Chimyl alcohol

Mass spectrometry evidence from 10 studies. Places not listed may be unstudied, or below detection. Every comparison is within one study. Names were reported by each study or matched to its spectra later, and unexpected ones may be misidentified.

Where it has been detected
* cultured cells (Acinetobacter johnsonii)  1 study
* cultured cells (Acinetobacter radioresistens)  1 study
* feces (Felis catus)  1 study
* PC-3 cells (Homo sapiens)  1 study
* K562 cells (Homo sapiens)  1 study
* bone marrow-derived macrophages (Mus musculus)  1 study
* cecal contents (Mus musculus with Bacteroides thetaiotaomicron with Clostridium sporogenes with Escherichia coli)  1 study
* cecal contents (Mus musculus with Bacteroides thetaiotaomicron with Clostridium sporogenes with Escherichia coli with Clostridioides difficile)  1 study
* heart (Mus musculus)  1 study
* duodenum (Rattus norvegicus)  1 study
* ileum (Rattus norvegicus)  1 study
* feces (Sus scrofa)  1 study
* feces (Sus scrofa with Escherichia coli)  1 study
* feces (microbial community with Canis lupus familiaris)  1 study

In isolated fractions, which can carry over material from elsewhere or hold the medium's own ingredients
* cultured cells, culture medium (Acinetobacter johnsonii)  1 study
* cultured cells, culture medium (Acinetobacter radioresistens)  1 study

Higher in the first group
* clindamycin with placebo (days 26-28) vs baseline — feces of healthy adult domestic shorthair cats — 2× (n=8)